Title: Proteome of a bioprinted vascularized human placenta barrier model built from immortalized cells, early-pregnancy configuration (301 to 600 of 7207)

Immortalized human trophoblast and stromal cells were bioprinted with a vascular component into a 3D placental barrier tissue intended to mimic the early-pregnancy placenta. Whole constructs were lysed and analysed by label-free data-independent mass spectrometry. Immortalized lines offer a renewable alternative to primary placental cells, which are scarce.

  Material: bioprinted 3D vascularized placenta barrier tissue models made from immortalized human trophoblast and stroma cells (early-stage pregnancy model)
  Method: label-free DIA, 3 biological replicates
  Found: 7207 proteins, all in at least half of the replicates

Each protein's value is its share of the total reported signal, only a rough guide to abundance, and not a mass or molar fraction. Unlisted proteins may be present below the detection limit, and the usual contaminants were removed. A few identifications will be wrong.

GLG1 [Q92896]: 0.062%; MOGS [Q13724]: 0.062%; FARSB [Q9NSD9]: 0.062%; ARF1 [P84077]: 0.062%; PSMD3 [O43242]: 0.062%; PRXL2A [Q9BRX8]: 0.062%; VARS1 [P26640]: 0.061%; GARS1 [P41250]: 0.061%; DNMBP [Q6XZF7]: 0.061%; SLC3A2 [P08195]: 0.061%; UQCRC1 [P31930]: 0.061%; MMRN1 [Q13201]: 0.061%; CAPZA1 [P52907]: 0.06%; TUBB4B [P68371]: 0.06%; CTNND1 [O60716]: 0.06%; COL12A1 [Q99715]: 0.06%; VPS35 [Q96QK1]: 0.06%.
HSPB1 [P04792]: 0.059%; HNRNPR [O43390]: 0.059%; UBR2 [Q8IWV8]: 0.059%; RPL18 [Q07020]: 0.059%; PSMC5 [P62195]: 0.059%; EIF3C [Q99613]: 0.059%; LMNB2 [Q03252]: 0.059%; YWHAH [Q04917]: 0.059%; USO1 [O60763]: 0.058%; HSD17B4 [P51659]: 0.058%; RPL12 [P30050]: 0.058%; BCAP31 [P51572]: 0.058%; DCTN1 [Q14203]: 0.058%; KIF5B [P33176]: 0.058%; ACADVL [P49748]: 0.058%; PTX3 [P26022]: 0.057%; DDX1 [Q92499]: 0.057%.
FDPS [P14324]: 0.057%; PSMC1 [P62191]: 0.057%; BZW1 [Q7L1Q6]: 0.056%; ARF4 [P18085]: 0.056%; SERPINE1 [P05121]: 0.056%; PCBP1 [Q15365]: 0.055%; EIF2S2 [P20042]: 0.055%; TMED9 [Q9BVK6]: 0.055%; CTNNB1 [P35222]: 0.055%; HUWE1 [Q7Z6Z7]: 0.055%; LMNB1 [P20700]: 0.054%; SYNCRIP [O60506]: 0.054%; IPO7 [O95373]: 0.054%; COTL1 [Q14019]: 0.054%; LRRC59 [Q96AG4]: 0.054%; SET [Q01105]: 0.054%; GBE1 [Q04446]: 0.054%.
IPO5 [O00410]: 0.054%; CTNNA1 [P35221]: 0.053%; ACAT2 [Q9BWD1]: 0.053%; UQCRC2 [P22695]: 0.053%; SLC25A24 [Q6NUK1]: 0.053%; ADH5 [P11766]: 0.053%; TRIM28 [Q13263]: 0.053%; ERP44 [Q9BS26]: 0.053%; EHD2 [Q9NZN4]: 0.052%; KTN1 [Q86UP2]: 0.052%; DYNC1I2 [Q13409]: 0.052%; USP14 [P54578]: 0.052%; DSG2 [Q14126]: 0.052%; RUVBL2 [Q9Y230]: 0.052%; RPL14 [P50914]: 0.052%; SERPINB6 [P35237]: 0.051%; TMEM214 [Q6NUQ4]: 0.051%.
HSPA9 [P38646]: 0.051%; CPNE1 [Q99829]: 0.051%; PSMC6 [P62333]: 0.051%; MACF1 [Q9UPN3]: 0.051%; TAGLN2 [P37802]: 0.051%; TNPO1 [Q92973]: 0.051%; MCM6 [Q14566]: 0.05%; NNMT [P40261]: 0.05%; G6PD [P11413]: 0.05%; HADHB [P55084]: 0.05%; HK2 [P52789]: 0.05%; MCM3 [P25205]: 0.05%; EIF3E [P60228]: 0.05%; TUBB6 [Q9BUF5]: 0.05%; NUP205 [Q92621]: 0.05%; CALU [O43852]: 0.05%; CD9 [P21926]: 0.049%.
EIF3L [Q9Y262]: 0.049%; EIF5B [O60841]: 0.049%; TACSTD2 [P09758]: 0.049%; SDHA [P31040]: 0.049%; RPS6 [P62753]: 0.049%; RPL11 [P62913]: 0.049%; ITGAV [P06756]: 0.049%; PRDX3 [P30048]: 0.048%; LRP1 [Q07954]: 0.048%; UBA6 [A0AVT1]: 0.048%; PRMT1 [Q99873]: 0.048%; RPS5 [P46782]: 0.048%; ARPC4 [P59998]: 0.048%; IGF2R [P11717]: 0.048%; CYB5R3 [P00387]: 0.048%; COLGALT1 [Q8NBJ5]: 0.048%; CKAP5 [Q14008]: 0.047%.
MARS1 [P56192]: 0.047%; YARS1 [P54577]: 0.047%; ACO1 [P21399]: 0.047%; DSTN [P60981]: 0.047%; PSMC4 [P43686]: 0.047%; PSMC3 [P17980]: 0.047%; SMC2 [O95347]: 0.047%; SNX2 [O60749]: 0.046%; RPL9 [P32969]: 0.046%; TMED2 [Q15363]: 0.046%; OLA1 [Q9NTK5]: 0.046%; COL6A3 [P12111]: 0.046%; RPL3 [P39023]: 0.046%; DDX17 [Q92841]: 0.046%; SFXN1 [Q9H9B4]: 0.046%; GLUD1 [P00367]: 0.046%; PLIN3 [O60664]: 0.046%.
PABPC1 [P11940]: 0.046%; COMT [P21964]: 0.045%; CORO1C [Q9ULV4]: 0.045%; H2BC20P [Q6DN03]: 0.045%; USP5 [P45974]: 0.045%; ABCE1 [P61221]: 0.045%; SEPTIN7 [Q16181]: 0.045%; ESYT1 [Q9BSJ8]: 0.045%; PFKL [P17858]: 0.045%; KARS1 [Q15046]: 0.044%; SEC31A [O94979]: 0.044%; S100A6 [P06703]: 0.044%; LAMA5 [O15230]: 0.044%; SFPQ [P23246]: 0.044%; PITRM1 [Q5JRX3]: 0.044%; CD109 [Q6YHK3]: 0.044%; SSR4 [P51571]: 0.044%.
HNRNPUL2 [Q1KMD3]: 0.044%; PYGB [P11216]: 0.044%; MCM4 [P33991]: 0.044%; ILF2 [Q12905]: 0.043%; ALDH7A1 [P49419]: 0.043%; FH [P07954]: 0.043%; HMGCS1 [Q01581]: 0.043%; ATP5MG [O75964]: 0.043%; SUPT16H [Q9Y5B9]: 0.043%; RPL15 [P61313]: 0.043%; ECPAS [Q5VYK3]: 0.043%; CYP19A1 [P11511]: 0.042%; CSDE1 [O75534]: 0.042%; F11R [Q9Y624]: 0.042%; HNRNPM [P52272]: 0.042%; LCP1 [P13796]: 0.042%; YWHAG [P61981]: 0.042%.
EFTUD2 [Q15029]: 0.042%; HEXB [P07686]: 0.042%; RPS16 [P62249]: 0.042%; IARS2 [Q9NSE4]: 0.042%; CKB [P12277]: 0.042%; GLO1 [Q04760]: 0.042%; HSPA2 [P54652]: 0.042%; APEH [P13798]: 0.041%; PLOD3 [O60568]: 0.041%; COL6A1 [P12109]: 0.041%; RPS15A [P62244]: 0.041%; SMS [P52788]: 0.041%; MCM7 [P33993]: 0.041%; C1QBP [Q07021]: 0.041%; CAV1 [Q03135]: 0.041%; ABCG2 [Q9UNQ0]: 0.041%; EIF6 [P56537]: 0.041%.
GMPS [P49915]: 0.04%; SF3B1 [O75533]: 0.04%; HNRNPL [P14866]: 0.04%; ECH1 [Q13011]: 0.04%; CRYZ [Q08257]: 0.04%; RNF213 [Q63HN8]: 0.04%; AKAP12 [Q02952]: 0.04%; RANGAP1 [P46060]: 0.04%; DPP3 [Q9NY33]: 0.04%; ETF1 [P62495]: 0.04%; PGM2 [Q96G03]: 0.04%; KPNA2 [P52292]: 0.04%; TMEM43 [Q9BTV4]: 0.04%; RTCB [Q9Y3I0]: 0.039%; OTUB1 [Q96FW1]: 0.039%; RPS11 [P62280]: 0.039%; EMC1 [Q8N766]: 0.039%.
UPF1 [Q92900]: 0.039%; NONO [Q15233]: 0.039%; DDX46 [Q7L014]: 0.039%; MMP1 [P03956]: 0.039%; TMX1 [Q9H3N1]: 0.039%; HARS1 [P12081]: 0.038%; ACOT7 [O00154]: 0.038%; CACYBP [Q9HB71]: 0.038%; EHD4 [Q9H223]: 0.038%; AGRN [O00468]: 0.038%; UBA2 [Q9UBT2]: 0.038%; DNM2 [P50570]: 0.038%; XPNPEP1 [Q9NQW7]: 0.038%; HEXA [P06865]: 0.038%; NUDC [Q9Y266]: 0.038%; PGM3 [O95394]: 0.038%; HSD17B12 [Q53GQ0]: 0.037%.
NAA15 [Q9BXJ9]: 0.037%; MCM2 [P49736]: 0.037%; PUF60 [Q9UHX1]: 0.037%; HNRNPA3 [P51991]: 0.037%; PSMD12 [O00232]: 0.037%; CDH1 [P12830]: 0.037%; NANS [Q9NR45]: 0.037%; PARP1 [P09874]: 0.037%; PAFAH1B1 [P43034]: 0.037%; SLK [Q9H2G2]: 0.037%; ATP6V1A [P38606]: 0.037%; MYO1C [O00159]: 0.037%; GDI1 [P31150]: 0.037%; LAP3 [P28838]: 0.036%; APEX1 [P27695]: 0.036%; ALDOC [P09972]: 0.036%; ESD [P10768]: 0.036%.
EIF3I [Q13347]: 0.036%; SCARB2 [Q14108]: 0.036%; PREP [P48147]: 0.036%; LAMP1 [P11279]: 0.036%; STRAP [Q9Y3F4]: 0.036%; GPD2 [P43304]: 0.036%; SSR1 [P43307]: 0.036%; PRPF19 [Q9UMS4]: 0.036%; PRDX5 [P30044]: 0.036%; SLC16A3 [O15427]: 0.036%; VDAC3 [Q9Y277]: 0.036%; PDLIM5 [Q96HC4]: 0.036%; STT3A [P46977]: 0.035%; RPL8 [P62917]: 0.035%; RCN1 [Q15293]: 0.035%; RECQL [P46063]: 0.035%; CAD [P27708]: 0.035%.
ENPEP [Q07075]: 0.035%; RUVBL1 [Q9Y265]: 0.035%; ENO2 [P09104]: 0.035%; ADK [P55263]: 0.035%; MT-CO2 [P00403]: 0.035%; HSD17B10 [Q99714]: 0.035%; ERAP1 [Q9NZ08]: 0.035%; AP3B1 [O00203]: 0.035%; RNPEP [Q9H4A4]: 0.035%; GLB1 [P16278]: 0.035%; RASA1 [P20936]: 0.035%; RPL30 [P62888]: 0.034%; EIF4A3 [P38919]: 0.034%; STOM [P27105]: 0.034%; PRKCSH [P14314]: 0.034%; TMED10 [P49755]: 0.034%; BZW2 [Q9Y6E2]: 0.034%.
LRP2 [P98164]: 0.034%; ASPH [Q12797]: 0.034%; HSPH1 [Q92598]: 0.034%; RPS13 [P62277]: 0.034%; EFEMP1 [Q12805]: 0.033%; PCBP2 [Q15366]: 0.033%; PTGR1 [Q14914]: 0.033%; DLD [P09622]: 0.033%; ABCF1 [Q8NE71]: 0.033%; CSRP1 [P21291]: 0.033%; HECTD3 [Q5T447]: 0.033%; AP2B1 [P63010]: 0.033%; EIF3G [O75821]: 0.033%; AP2A1 [O95782]: 0.033%; OGDH [Q02218]: 0.033%; H1-5 [P16401]: 0.033%; ARL6IP5 [O75915]: 0.033%.
PSAP [P07602]: 0.033%; MSH6 [P52701]: 0.033%; CD44 [P16070]: 0.033%; UNC45A [Q9H3U1]: 0.033%; SLC25A5 [P05141]: 0.033%; DHCR7 [Q9UBM7]: 0.033%; LONP1 [P36776]: 0.033%; API5 [Q9BZZ5]: 0.033%; ANP32B [Q92688]: 0.032%; PDHB [P11177]: 0.032%; NAGK [Q9UJ70]: 0.032%; AGL [P35573]: 0.032%; BCAT1 [P54687]: 0.032%; S100A11 [P31949]: 0.032%; ATP5PB [P24539]: 0.032%; RPL22 [P35268]: 0.032%; NSF [P46459]: 0.032%.
TJP2 [Q9UDY2]: 0.032%; GOLGB1 [Q14789]: 0.032%; UGDH [O60701]: 0.032%; P4HA2 [O15460]: 0.032%; TM9SF3 [Q9HD45]: 0.032%; ATP5F1C [P36542]: 0.032%; AHSA1 [O95433]: 0.032%; NPM1 [P06748]: 0.031%; EHD1 [Q9H4M9]: 0.031%; SMC1A [Q14683]: 0.031%; ECE1 [P42892]: 0.031%.